## LOC100791799 (Delta(24)-sterol reductase) in Glycine max

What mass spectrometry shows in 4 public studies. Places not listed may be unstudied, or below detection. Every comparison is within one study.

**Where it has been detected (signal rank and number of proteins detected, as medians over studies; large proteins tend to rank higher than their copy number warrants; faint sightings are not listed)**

• root: no. 280 of 5500 (1 study)
• radicle: no. 300 of 3100 (1 study)
• leaf: no. 790 of 4500 (2 studies, 580 to 1000)

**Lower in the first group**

• first trifoliate leaves of soybean (Williams 82) seedlings grown hydroponically | low phosphate vs high phosphate | 2.1× (n=3)
• roots including hypocotyl of 4-day-old soybean seedlings, cultivar Enrei | flooding (2 days) vs non-flooded, in wild type | 1.6× (n=3)
• roots including hypocotyl of 4-day-old soybean seedlings, flooding-tolerant mutant line | flooding (2 days) vs non-flooded, in mutant line | 1.7× (n=3)